GPS1 (COP9 signalosome complex subunit 1), Bos taurus [A0A3Q1ME43]

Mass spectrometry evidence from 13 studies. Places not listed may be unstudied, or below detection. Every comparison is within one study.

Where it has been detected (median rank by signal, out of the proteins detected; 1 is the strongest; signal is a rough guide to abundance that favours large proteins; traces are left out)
- submandibular gland: rank 500 of 3100 (1 study)
- arcuate nucleus: rank 1000 of 4300 (1 study)
- kidney: rank 1200 of 5200 (1 study)
- anterior pituitary: rank 1100 of 3800 (1 study)
- granulosa cells: rank 1200 of 4100 (1 study)
- skeletal muscle: rank 580 of 940 (1 study)
- rumen epithelium: rank 1300 of 3000 (1 study)
- blastocyst: rank 1200 of 2300 (1 study)
- 8-12 cell embryo: rank 1000 of 1600 (1 study)
- 4-6 cell embryo: rank 1000 of 1600 (1 study)
- endometrial epithelial cells: rank 1200 of 1700 (1 study)
- testis: rank 2000 of 4400 (1 study)
- MDBK cells: rank 1800 of 3100 (1 study)
- MDBK cells (Bos taurus with Caprine alphaherpesvirus 1): rank 1900 of 3100 (1 study)
- myoblasts: rank 2600 of 4800 (1 study)